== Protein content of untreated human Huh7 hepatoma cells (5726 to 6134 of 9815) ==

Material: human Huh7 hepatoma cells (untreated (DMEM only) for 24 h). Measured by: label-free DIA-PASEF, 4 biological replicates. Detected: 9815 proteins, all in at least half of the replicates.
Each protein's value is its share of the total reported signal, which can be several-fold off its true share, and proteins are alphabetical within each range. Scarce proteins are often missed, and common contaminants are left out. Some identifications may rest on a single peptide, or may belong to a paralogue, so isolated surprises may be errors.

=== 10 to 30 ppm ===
- ABCA1 Phospholipid-transporting ATPase ABCA1 [O95477]
- ABHD11 sn-1-specific diacylglycerol lipase ABHD11 [Q8NFV4]
- ABI2 Abl interactor 2 [Q9NYB9]
- ABL2 Tyrosine-protein kinase ABL2 [P42684]
- ACSM3 Acyl-coenzyme A synthetase ACSM3, mitochondrial [Q53FZ2]
- ACTR8 Actin-related protein 8 [Q9H981]
- ADARB1 Double-stranded RNA-specific editase 1 [P78563]
- ADGRA3 Adhesion G protein-coupled receptor A3 [Q8IWK6]
- ADH6 Alcohol dehydrogenase 6 [P28332]
- AFAP1 Actin filament-associated protein 1 [Q8N556]
- AFM Afamin [P43652]
- AGAP3 Arf-GAP with GTPase, ANK repeat and PH domain-containing protein 3 [Q96P47]
- AGO1 Protein argonaute-1 [Q9UL18]
- AIG1 Androgen-induced gene 1 protein [Q9NVV5]
- AIRIM AFG2-interacting ribosome maturation factor [Q9NX04]
- AKT1 RAC-alpha serine/threonine-protein kinase [P31749]
- ALDH1L1 Cytosolic 10-formyltetrahydrofolate dehydrogenase [O75891]
- ALG6 Dolichyl pyrophosphate Man9GlcNAc2 alpha-1,3-glucosyltransferase [Q9Y672]
- ALKBH4 Alpha-ketoglutarate-dependent dioxygenase alkB homolog 4 [Q9NXW9]
- AMT Aminomethyltransferase, mitochondrial [P48728]
- ANKRD13D Ankyrin repeat domain-containing protein 13D [Q6ZTN6]
- ANKS3 Ankyrin repeat and SAM domain-containing protein 3 [Q6ZW76]
- ARAF Serine/threonine-protein kinase A-Raf [P10398]
- ARF1 ADP-ribosylation factor 1 [P84077]
- ARFIP2 Arfaptin-2 [P53365]
- ARMH3 Armadillo-like helical domain-containing protein 3 [Q5T2E6]
- ASB9 Ankyrin repeat and SOCS box protein 9 [Q96DX5]
- ASPM Abnormal spindle-like microcephaly-associated protein [Q8IZT6]
- ASPN Asporin [Q9BXN1]
- AUH Methylglutaconyl-CoA hydratase, mitochondrial [Q13825]
- AVL9 Late secretory pathway protein AVL9 homolog [Q8NBF6]
- BCKDHB 2-oxoisovalerate dehydrogenase subunit beta, mitochondrial [P21953]
- BCL10 B-cell lymphoma/leukemia 10 [O95999]
- BCL7B B-cell CLL/lymphoma 7 protein family member B [Q9BQE9]
- BOD1 Biorientation of chromosomes in cell division protein 1 [Q96IK1]
- BORCS8 BLOC-1-related complex subunit 8 [Q96FH0]
- BRI3 Membrane protein BRI3 [O95415]
- BRICD5 BRICHOS domain-containing protein 5 [Q6PL45]
- BUB1 Mitotic checkpoint serine/threonine-protein kinase BUB1 [O43683]
- C14orf119 Uncharacterized protein C14orf119 [Q9NWQ9]
- C1orf43 Protein C1orf43 [Q9BWL3]
- C2orf72 Uncharacterized protein C2orf72 [A6NCS6]
- C3orf38 Uncharacterized protein C3orf38 [Q5JPI3]
- CA12 Carbonic anhydrase 12 [O43570]
- CARNMT1 Carnosine N-methyltransferase [Q8N4J0]
- CASC3 Protein CASC3 [O15234]
- CASP10 Caspase-10 [Q92851]
- CASP4 Caspase-4 [P49662]
- CBLB E3 ubiquitin-protein ligase CBL-B [Q13191]
- CCDC106 Coiled-coil domain-containing protein 106 [Q9BWC9]
- CCDC117 Coiled-coil domain-containing protein 117 [Q8IWD4]
- CCDC126 Coiled-coil domain-containing protein 126 [Q96EE4]
- CCDC174 Coiled-coil domain-containing protein 174 [Q6PII3]
- CCDC68 Coiled-coil domain-containing protein 68 [Q9H2F9]
- CCDC88C Protein Daple [Q9P219]
- CCIN Calicin [Q13939]
- CCNT1 Cyclin-T1 [O60563]
- CD58 Lymphocyte function-associated antigen 3 [P19256]
- CDAN1 Codanin-1 [Q8IWY9]
- CDC25C M-phase inducer phosphatase 3 [P30307]
- CDC42SE1 CDC42 small effector protein 1 [Q9NRR8]
- CDK16 Cyclin-dependent kinase 16 [Q00536]
- CDKN3 Cyclin-dependent kinase inhibitor 3 [Q16667]
- CDR2 Cerebellar degeneration-related protein 2 [Q01850]
- CEP97 Centrosomal protein of 97 kDa [Q8IW35]
- CFAP36 Cilia- and flagella-associated protein 36 [Q96G28]
- CGNL1 Cingulin-like protein 1 [Q0VF96]
- CHPF2 Chondroitin sulfate glucuronyltransferase [Q9P2E5]
- CLN6 Ceroid-lipofuscinosis neuronal protein 6 [Q9NWW5]
- CLTCL1 Clathrin heavy chain 2 [P53675]
- CMIP C-Maf-inducing protein [Q8IY22]
- COL12A1 Collagen alpha-1(XII) chain [Q99715]
- COMMD10 COMM domain-containing protein 10 [Q9Y6G5]
- COMTD1 Catechol O-methyltransferase domain-containing protein 1 [Q86VU5]
- COX15 Heme A synthase COX15 [Q7KZN9]
- COX7A2L Cytochrome c oxidase subunit 7A2-like, mitochondrial [O14548]
- CPEB4 Cytoplasmic polyadenylation element-binding protein 4 [Q17RY0]
- CRIPT Cysteine-rich PDZ-binding protein [Q9P021]
- CUSTOS Protein CUSTOS [Q96C57]
- CUX1 Protein CASP [Q13948]
- CXXC1 CXXC-type zinc finger protein 1 [Q9P0U4]
- CYREN Cell cycle regulator of non-homologous end joining [Q9BWK5]
- DAAM1 Disheveled-associated activator of morphogenesis 1 [Q9Y4D1]
- DAB2IP Disabled homolog 2-interacting protein [Q5VWQ8]
- DACH1 Dachshund homolog 1 [Q9UI36]
- DAGLB Diacylglycerol lipase-beta [Q8NCG7]
- DAPK1 Death-associated protein kinase 1 [P53355]
- DENND1A DENN domain-containing protein 1A [Q8TEH3]
- DENND2B DENN domain-containing protein 2B [P78524]
- DERPC Decreased expression in renal and prostate cancer protein [P0CG12]
- DGKA Diacylglycerol kinase alpha [P23743]
- DMXL1 DmX-like protein 1 [Q9Y485]
- DOCK11 Dedicator of cytokinesis protein 11 [Q5JSL3]
- DOCK9 Dedicator of cytokinesis protein 9 [Q9BZ29]
- DPH7 Diphthine methyltransferase [Q9BTV6]
- DUSP11 RNA/RNP complex-1-interacting phosphatase [O75319]
- DYNLL2 Dynein light chain 2, cytoplasmic [Q96FJ2]
- ECD Protein ecdysoneless homolog [O95905]
- EDRF1 Erythroid differentiation-related factor 1 [Q3B7T1]
- ELL RNA polymerase II elongation factor ELL [P55199]
- ENTPD6 Ectonucleoside triphosphate diphosphohydrolase 6 [O75354]
- EPB41L1 Band 4.1-like protein 1 [Q9H4G0]
- ERF ETS domain-containing transcription factor ERF [P50548]
- ERVFC1-1 Endogenous retrovirus group FC1 member 1 Env polyprotein [P60608]
- F10 Coagulation factor X [P00742]
- FAM133B Protein FAM133B [Q5BKY9]
- FAM193A Protein FAM193A [P78312]
- FASTKD1 FAST kinase domain-containing protein 1, mitochondrial [Q53R41]
- FBXO38 F-box only protein 38 [Q6PIJ6]
- FBXW2 F-box/WD repeat-containing protein 2 [Q9UKT8]
- FITM2 Acyl-coenzyme A diphosphatase FITM2 [Q8N6M3]
- FOXA1 Hepatocyte nuclear factor 3-alpha [P55317]
- FPGS Folylpolyglutamate synthase, mitochondrial [Q05932]
- FTHL17 Ferritin heavy polypeptide-like 17 [Q9BXU8]
- GAB1 GRB2-associated-binding protein 1 [Q13480]
- GALNT3 Polypeptide N-acetylgalactosaminyltransferase 3 [Q14435]
- GET1 Guided entry of tail-anchored proteins factor 1 [O00258]
- GFRA1 GDNF family receptor alpha-1 [P56159]
- GHDC GH3 domain-containing protein [Q8N2G8]
- GK Glycerol kinase [P32189]
- GLCE D-glucuronyl C5-epimerase [O94923]
- GLT8D1 Glycosyltransferase 8 domain-containing protein 1 [Q68CQ7]
- GLTP Glycolipid transfer protein [Q9NZD2]
- GMIP GEM-interacting protein [Q9P107]
- GMNN Geminin [O75496]
- GMPR GMP reductase 1 [P36959]
- GON4L GON-4-like protein [Q3T8J9]
- GPR108 Protein GPR108 [Q9NPR9]
- GRK3 G protein-coupled receptor kinase 3 [P35626]
- GTF2A2 Transcription initiation factor IIA subunit 2 [P52657]
- GTF2H5 General transcription factor IIH subunit 5 [Q6ZYL4]
- GTF3C6 General transcription factor 3C polypeptide 6 [Q969F1]
- GTSE1 G2 and S phase-expressed protein 1 [Q9NYZ3]
- HDDC3 Guanosine-3',5'-bis(diphosphate) 3'-pyrophosphohydrolase MESH1 [Q8N4P3]
- HDGFL3 Hepatoma-derived growth factor-related protein 3 [Q9Y3E1]
- HIRIP3 HIRA-interacting protein 3 [Q9BW71]
- HKDC1 Hexokinase HKDC1 [Q2TB90]
- HLA-B HLA class I histocompatibility antigen, B alpha chain [P01889]
- HMGCS2 Hydroxymethylglutaryl-CoA synthase, mitochondrial [P54868]
- IFT140 Intraflagellar transport protein 140 homolog [Q96RY7]
- IGF2 Insulin-like growth factor 2 [P01344]
- IGLON5/OPCML/NTM IgLON family member 5 [A6NGN9]
- IMUP Immortalization up-regulated protein [Q9GZP8]
- ING1 Inhibitor of growth protein 1 [Q9UK53]
- ING3 Inhibitor of growth protein 3 [Q9NXR8]
- ING5 Inhibitor of growth protein 5 [Q8WYH8]
- INSR Insulin receptor [P06213]
- IRAK4 Interleukin-1 receptor-associated kinase 4 [Q9NWZ3]
- ITPR1 Inositol 1,4,5-trisphosphate-gated calcium channel ITPR1 [Q14643]
- ITPR3 Inositol 1,4,5-trisphosphate-gated calcium channel ITPR3 [Q14573]
- ITPRIP Inositol 1,4,5-trisphosphate receptor-interacting protein [Q8IWB1]
- JMJD8 JmjC domain-containing protein 8 [Q96S16]
- KATNAL1 Katanin p60 ATPase-containing subunit A-like 1 [Q9BW62]
- KDM1B Lysine-specific histone demethylase 2 [Q8NB78]
- KDM2B Lysine-specific demethylase 2B [Q8NHM5]
- KIF3B Kinesin-like protein KIF3B [O15066]
- KIF5C Kinesin heavy chain isoform 5C [O60282]
- KMT2D Histone-lysine N-methyltransferase 2D [O14686]
- L3MBTL2 Lethal(3)malignant brain tumor-like protein 2 [Q969R5]
- LCMT2 tRNA wybutosine-synthesizing protein 4 [O60294]
- LENG8 Leukocyte receptor cluster member 8 [Q96PV6]
- LGALS2 Galectin-2 [P05162]
- LGALS8 Galectin-8 [O00214]
- LHFPL2 LHFPL tetraspan subfamily member 2 protein [Q6ZUX7]
- LYRM1 LYR motif-containing protein 1 [O43325]
- MAML1 Mastermind-like protein 1 [Q92585]
- MANBAL Protein MANBAL [Q9NQG1]
- MAP3K11 Mitogen-activated protein kinase kinase kinase 11 [Q16584]
- MAP3K4 Mitogen-activated protein kinase kinase kinase 4 [Q9Y6R4]
- MAP7D3 MAP7 domain-containing protein 3 [Q8IWC1]
- MAPDA N6-Methyl-AMP deaminase [Q6DHV7]
- MAPK12 Mitogen-activated protein kinase 12 [P53778]
- MAPK7 Mitogen-activated protein kinase 7 [Q13164]
- MAPKAPK2 MAP kinase-activated protein kinase 2 [P49137]
- MAST4 Microtubule-associated serine/threonine-protein kinase 4 [O15021]
- MBD5 Methyl-CpG-binding domain protein 5 [Q9P267]
- MBIP MAP3K12-binding inhibitory protein 1 [Q9NS73]
- MBOAT7 Membrane-bound acylglycerophosphatidylinositol O-acyltransferase MBOAT7 [Q96N66]
- MCOLN1 Mucolipin-1 [Q9GZU1]
- MCRIP2 MAPK regulated corepressor interacting protein 2 [Q9BUT9]
- MEAF6 Chromatin modification-related protein MEAF6 [Q9HAF1]
- MED28 Mediator of RNA polymerase II transcription subunit 28 [Q9H204]
- MEIS2 Homeobox protein Meis2 [O14770]
- MEIS3P2 Putative homeobox protein Meis3-like 2 [A8K0S8]
- METTL17 Ribosome assembly protein METTL17, mitochondrial [Q9H7H0]
- METTL6 tRNA N(3)-cytidine methyltransferase METTL6 [Q8TCB7]
- METTL8 tRNA N(3)-cytidine methyltransferase METTL8, mitochondrial [Q9H825]
- MEX3A RNA-binding protein MEX3A [A1L020]
- MGAT4B Alpha-1,3-mannosyl-glycoprotein 4-beta-N-acetylglucosaminyltransferase B [Q9UQ53]
- MGAT5 Alpha-1,6-mannosylglycoprotein 6-beta-N-acetylglucosaminyltransferase A [Q09328]
- MGRN1 E3 ubiquitin-protein ligase MGRN1 [O60291]
- MIDEAS Mitotic deacetylase-associated SANT domain protein [Q6PJG2]
- MIER2 Mesoderm induction early response protein 2 [Q8N344]
- MMS22L Protein MMS22-like [Q6ZRQ5]
- MOB2 MOB kinase activator 2 [Q70IA6]
- MON1B Vacuolar fusion protein MON1 homolog B [Q7L1V2]
- MORC3 MORC family CW-type zinc finger protein 3 [Q14149]
- MPV17 Mitochondrial inner membrane protein Mpv17 [P39210]
- MRPS14 Small ribosomal subunit protein uS14m [O60783]
- MRTFB Myocardin-related transcription factor B [Q9ULH7]
- MSH3 DNA mismatch repair protein Msh3 [P20585]
- MSL1 Male-specific lethal 1 homolog [Q68DK7]
- MSRA Mitochondrial peptide methionine sulfoxide reductase [Q9UJ68]
- MTG1 Mitochondrial ribosome-associated GTPase 1 [Q9BT17]
- MTMR1 Phosphatidylinositol-3-phosphate phosphatase MTMR1 [Q13613]
- MUL1 Mitochondrial ubiquitin ligase activator of NFKB 1 [Q969V5]
- NAALAD2 N-acetylated-alpha-linked acidic dipeptidase 2 [Q9Y3Q0]
- NADSYN1 Glutamine-dependent NAD(+) synthetase [Q6IA69]
- NAGPA N-acetylglucosamine-1-phosphodiester alpha-N-acetylglucosaminidase [Q9UK23]
- NAT8 N-acetyltransferase 8 [Q9UHE5]
- NAXD ATP-dependent (S)-NAD(P)H-hydrate dehydratase [Q8IW45]
- NDST1 Bifunctional heparan sulfate N-deacetylase/N-sulfotransferase 1 [P52848]
- NDUFAF8 NADH dehydrogenase [ubiquinone] 1 alpha subcomplex assembly factor 8 [A1L188]
- NEDD1 Protein NEDD1 [Q8NHV4]
- NEK7 Serine/threonine-protein kinase Nek7 [Q8TDX7]
- NFAT5 Nuclear factor of activated T-cells 5 [O94916]
- NHSL3 NHS-like protein 3 [Q9P206]
- NOSTRIN Nostrin [Q8IVI9]
- NPEPL1 Probable aminopeptidase NPEPL1 [Q8NDH3]
- NR2F2 COUP transcription factor 2 [P24468]
- NSMCE3 Non-structural maintenance of chromosomes element 3 homolog [Q96MG7]
- NSMCE4A Non-structural maintenance of chromosomes element 4 homolog A [Q9NXX6]
- NT5DC2 5'-nucleotidase domain-containing protein 2 [Q9H857]
- NUF2 Kinetochore protein Nuf2 [Q9BZD4]
- NXN Nucleoredoxin [Q6DKJ4]
- NXT1 NTF2-related export protein 1 [Q9UKK6]
- ORC6 Origin recognition complex subunit 6 [Q9Y5N6]
- OSBPL2 Oxysterol-binding protein-related protein 2 [Q9H1P3]
- OTUD5 OTU domain-containing protein 5 [Q96G74]
- PAG1 Phosphoprotein associated with glycosphingolipid-enriched microdomains 1 [Q9NWQ8]
- PANX1 Pannexin-1 [Q96RD7]
- PAPOLG Poly(A) polymerase gamma [Q9BWT3]
- PCGF3 Polycomb group RING finger protein 3 [Q3KNV8]
- PCSK5 Proprotein convertase subtilisin/kexin type 5 [Q92824]
- PDCD7 Programmed cell death protein 7 [Q8N8D1]
- PDCL Phosducin-like protein [Q13371]
- PDE3B cGMP-inhibited 3',5'-cyclic phosphodiesterase 3B [Q13370]
- PDE4DIP Myomegalin [Q5VU43]
- PHYH Phytanoyl-CoA dioxygenase, peroxisomal [O14832]
- PHYHD1 Phytanoyl-CoA dioxygenase domain-containing protein 1 [Q5SRE7]
- PHYHIPL Phytanoyl-CoA hydroxylase-interacting protein-like [Q96FC7]
- PLEKHO2 Pleckstrin homology domain-containing family O member 2 [Q8TD55]
- PNPLA8 Calcium-independent phospholipase A2-gamma [Q9NP80]
- POLG2 DNA polymerase subunit gamma-2 [Q9UHN1]
- POLR3E DNA-directed RNA polymerase III subunit RPC5 [Q9NVU0]
- POLR3F DNA-directed RNA polymerase III subunit RPC6 [Q9H1D9]
- POSTN Periostin [Q15063]
- POT1 Protection of telomeres protein 1 [Q9NUX5]
- PPDPF Pancreatic progenitor cell differentiation and proliferation factor [Q9H3Y8]
- PPP1R13L RelA-associated inhibitor [Q8WUF5]
- PPP2R3C Serine/threonine-protein phosphatase 2A regulatory subunit B'' subunit gamma [Q969Q6]
- PRMT7 Protein arginine N-methyltransferase 7 [Q9NVM4]
- PRMT8 Protein arginine N-methyltransferase 8 [Q9NR22]
- PRMT9 Protein arginine N-methyltransferase 9 [Q6P2P2]
- PROSER2 Proline and serine-rich protein 2 [Q86WR7]
- PRPF18 Pre-mRNA-splicing factor 18 [Q99633]
- PRUNE1 Exopolyphosphatase PRUNE1 [Q86TP1]
- PSMG3 Proteasome assembly chaperone 3 [Q9BT73]
- PTP4A1 Protein tyrosine phosphatase type IVA 1 [Q93096]
- PTP4A2 Protein tyrosine phosphatase type IVA 2 [Q12974]
- PTPN9 Tyrosine-protein phosphatase non-receptor type 9 [P43378]
- PTPRG Receptor-type tyrosine-protein phosphatase gamma [P23470]
- PTTG1 Securin [O95997]
- PURB Transcriptional regulator protein Pur-beta [Q96QR8]
- PVALEF Parvalbumin-like EF-hand-containing protein [A0A1B0GWK0]
- PXK PX domain-containing protein kinase-like protein [Q7Z7A4]
- PXMP2 Peroxisomal membrane protein 2 [Q9NR77]
- R3HDM1 R3H domain-containing protein 1 [Q15032]
- RABGAP1L Rab GTPase-activating protein 1-like [Q5R372]
- RAD51 DNA repair protein RAD51 homolog 1 [Q06609]
- RAD51C DNA repair protein RAD51 homolog 3 [O43502]
- RALGAPA1 Ral GTPase-activating protein subunit alpha-1 [Q6GYQ0]
- RANBP17 Ran-binding protein 17 [Q9H2T7]
- RANGRF Ran guanine nucleotide release factor [Q9HD47]
- RBCK1 RanBP-type and C3HC4-type zinc finger-containing protein 1 [Q9BYM8]
- RBFOX2 RNA binding protein fox-1 homolog 2 [O43251]
- RC3H1 Roquin-1 [Q5TC82]
- RDH14 Retinol dehydrogenase 14 [Q9HBH5]
- REST RE1-silencing transcription factor [Q13127]
- RGS3 Regulator of G-protein signaling 3 [P49796]
- RIOX1 Ribosomal oxygenase 1 [Q9H6W3]
- RNF115 E3 ubiquitin-protein ligase RNF115 [Q9Y4L5]
- RNF141 RING finger protein 141 [Q8WVD5]
- RNF214 RING finger protein 214 [Q8ND24]
- RPA4 Replication protein A 30 kDa subunit [Q13156]
- RPF1 Ribosome production factor 1 [Q9H9Y2]
- RPP14 Ribonuclease P protein subunit p14 [O95059]
- RPP25 Ribonuclease P protein subunit p25 [Q9BUL9]
- RPUSD2 Pseudouridylate synthase RPUSD2 [Q8IZ73]
- RUBCNL Protein associated with UVRAG as autophagy enhancer [Q9H714]
- SAG S-arrestin [P10523]
- SAMD4B Protein Smaug homolog 2 [Q5PRF9]
- SASS6 Spindle assembly abnormal protein 6 homolog [Q6UVJ0]
- SAT1 Diamine acetyltransferase 1 [P21673]
- SCAND1 SCAN domain-containing protein 1 [P57086]
- SCAPER S phase cyclin A-associated protein in the endoplasmic reticulum [Q9BY12]
- SCPEP1 Retinoid-inducible serine carboxypeptidase [Q9HB40]
- SDCCAG8 Serologically defined colon cancer antigen 8 [Q86SQ7]
- SECISBP2L Selenocysteine insertion sequence-binding protein 2-like [Q93073]
- SEMA4C Semaphorin-4C [Q9C0C4]
- SETX Probable helicase senataxin [Q7Z333]
- SGK3 Serine/threonine-protein kinase Sgk3 [Q96BR1]
- SGO1 Shugoshin 1 [Q5FBB7]
- SGO2 Shugoshin 2 [Q562F6]
- SH3D19 SH3 domain-containing protein 19 [Q5HYK7]
- SIX4 Homeobox protein SIX4 [Q9UIU6]
- SLC25A22 Mitochondrial glutamate carrier 1 [Q9H936]
- SLC25A25 Mitochondrial adenyl nucleotide antiporter SLC25A25 [Q6KCM7]
- SLC27A3 Long-chain fatty acid transport protein 3 [Q5K4L6]
- SLC30A7 Zinc transporter 7 [Q8NEW0]
- SLC35A3 UDP-N-acetylglucosamine transporter [Q9Y2D2]
- SLC35B1 Solute carrier family 35 member B1 [P78383]
- SLC38A7 Sodium-coupled neutral amino acid transporter 7 [Q9NVC3]
- SLC44A1 Choline transporter-like protein 1 [Q8WWI5]
- SLC9A1 Sodium/hydrogen exchanger 1 [P19634]
- SMC5 Structural maintenance of chromosomes protein 5 [Q8IY18]
- SMDT1 Essential MCU regulator, mitochondrial [Q9H4I9]
- SMG5 Nonsense-mediated mRNA decay factor SMG5 [Q9UPR3]
- SMG6 Telomerase-binding protein EST1A [Q86US8]
- SMG9 Nonsense-mediated mRNA decay factor SMG9 [Q9H0W8]
- SMIM14 Small integral membrane protein 14 [Q96QK8]
- SMIM19 Small integral membrane protein 19 [Q96E16]
- SMLR1 Small leucine-rich protein 1 [H3BR10]
- SMYD3 Histone-lysine N-methyltransferase SMYD3 [Q9H7B4]
- SNX11 Sorting nexin-11 [Q9Y5W9]
- SNX30 Sorting nexin-30 [Q5VWJ9]
- SP100 Nuclear autoantigen Sp-100 [P23497]
- SPATA2 Spermatogenesis-associated protein 2 [Q9UM82]
- SPEN Msx2-interacting protein [Q96T58]
- SPTBN5 Spectrin beta chain, non-erythrocytic 5 [Q9NRC6]
- SPTLC2 Serine palmitoyltransferase 2 [O15270]
- STAT5A Signal transducer and activator of transcription 5A [P42229]
- STEAP3 Metalloreductase STEAP3 [Q658P3]
- STX17 Syntaxin-17 [P56962]
- STX2 Syntaxin-2 [P32856]
- SUCO SUN domain-containing ossification factor [Q9UBS9]
- SYDE1 Rho GTPase-activating protein SYDE1 [Q6ZW31]
- TAB2 TGF-beta-activated kinase 1 and MAP3K7-binding protein 2 [Q9NYJ8]
- TADA2B Transcriptional adapter 2-beta [Q86TJ2]
- TAF2 Transcription initiation factor TFIID subunit 2 [Q6P1X5]
- TAF8 Transcription initiation factor TFIID subunit 8 [Q7Z7C8]
- TAF9 Transcription initiation factor TFIID subunit 9 [Q16594]
- TATDN2 3'-5' RNA nuclease TATDN2 [Q93075]
- TBC1D10B TBC1 domain family member 10B [Q4KMP7]
- TBC1D20 TBC1 domain family member 20 [Q96BZ9]
- TBC1D22A TBC1 domain family member 22A [Q8WUA7]
- TCEAL1 Transcription elongation factor A protein-like 1 [Q15170]
- TCF20 Transcription factor 20 [Q9UGU0]
- TDG G/T mismatch-specific thymine DNA glycosylase [Q13569]
- TEAD1 Transcriptional enhancer factor TEF-1 [P28347]
- TEFM Transcription elongation factor, mitochondrial [Q96QE5]
- TEX2 Testis-expressed protein 2 [Q8IWB9]
- TEX52 Testis-expressed protein 52 [A6NCN8]
- TGS1 Trimethylguanosine synthase [Q96RS0]
- THTPA Thiamine-triphosphatase [Q9BU02]
- TIAM2 Rho guanine nucleotide exchange factor TIAM2 [Q8IVF5]
- TIMM10B Mitochondrial import inner membrane translocase subunit Tim10 B [Q9Y5J6]
- TIMM8A Mitochondrial import inner membrane translocase subunit Tim8 A [O60220]
- TLE1 Transducin-like enhancer protein 1 [Q04724]
- TMEM104 Transmembrane protein 104 [Q8NE00]
- TMEM126B Complex I assembly factor TMEM126B, mitochondrial [Q8IUX1]
- TMEM38B Trimeric intracellular cation channel type B [Q9NVV0]
- TMEM39A Transmembrane protein 39A [Q9NV64]
- TNKS Poly [ADP-ribose] polymerase tankyrase-1 [O95271]
- TNRC6B Trinucleotide repeat-containing gene 6B protein [Q9UPQ9]
- TOM1L1 TOM1-like protein 1 [O75674]
- TOM1L2 TOM1-like protein 2 [Q6ZVM7]
- TOMM6 Mitochondrial import receptor subunit TOM6 homolog [Q96B49]
- TRAPPC12 Trafficking protein particle complex subunit 12 [Q8WVT3]
- TRAPPC6B Trafficking protein particle complex subunit 6B [Q86SZ2]
- TRAPPC8 Trafficking protein particle complex subunit 8 [Q9Y2L5]
- TRAPPC9 Trafficking protein particle complex subunit 9 [Q96Q05]
- TRIT1 tRNA dimethylallyltransferase [Q9H3H1]
- TRMT10A tRNA methyltransferase 10 homolog A [Q8TBZ6]
- TSC22D4 TSC22 domain family protein 4 [Q9Y3Q8]
- TSPAN6 Tetraspanin-6 [O43657]
- TSPAN9 Tetraspanin-9 [O75954]
- TTC19 Tetratricopeptide repeat protein 19, mitochondrial [Q6DKK2]
- TUBGCP6 Gamma-tubulin complex component 6 [Q96RT7]
- TUT1 Speckle targeted PIP5K1A-regulated poly(A) polymerase [Q9H6E5]
- TYW5 tRNA wybutosine-synthesizing protein 5 [A2RUC4]
- UBE2B Ubiquitin-conjugating enzyme E2 B [P63146]
- UBE2F NEDD8-conjugating enzyme UBE2F [Q969M7]
- UBIAD1 UbiA prenyltransferase domain-containing protein 1 [Q9Y5Z9]
- UBR1 E3 ubiquitin-protein ligase UBR1 [Q8IWV7]
- UBR2 E3 ubiquitin-protein ligase UBR2 [Q8IWV8]
- UBXN8 UBX domain-containing protein 8 [O00124]
- UCKL1 Uridine-cytidine kinase-like 1 [Q9NWZ5]
- USP13 Ubiquitin carboxyl-terminal hydrolase 13 [Q92995]
- USP16 Ubiquitin carboxyl-terminal hydrolase 16 [Q9Y5T5]
- USP33 Ubiquitin carboxyl-terminal hydrolase 33 [Q8TEY7]
- USP8 Ubiquitin carboxyl-terminal hydrolase 8 [P40818]
- VKORC1 Vitamin K epoxide reductase complex subunit 1 [Q9BQB6]
- VMA22 Vacuolar ATPase assembly protein VMA22 [Q96NT0]
- WASF1 Actin-binding protein WASF1 [Q92558]
- WDR37 WD repeat-containing protein 37 [Q9Y2I8]
- WDR47 WD repeat-containing protein 47 [O94967]
- WDR7 WD repeat-containing protein 7 [Q9Y4E6]
- WDR89 WD repeat-containing protein 89 [Q96FK6]
- ZCCHC10 Zinc finger CCHC domain-containing protein 10 [Q8TBK6]
- ZFAND2B AN1-type zinc finger protein 2B [Q8WV99]
- ZFP36L2 mRNA decay activator protein ZFP36L2 [P47974]
- ZFYVE19 Abscission/NoCut checkpoint regulator [Q96K21]
- ZMYM1 Zinc finger MYM-type protein 1 [Q5SVZ6]
- ZNF414 Zinc finger protein 414 [Q96IQ9]
- ZNF428 Zinc finger protein 428 [Q96B54]
- ZNF609 Zinc finger protein 609 [O15014]
- ZNF629 Zinc finger protein 629 [Q9UEG4]
- ZNF706 Zinc finger protein 706 [Q9Y5V0]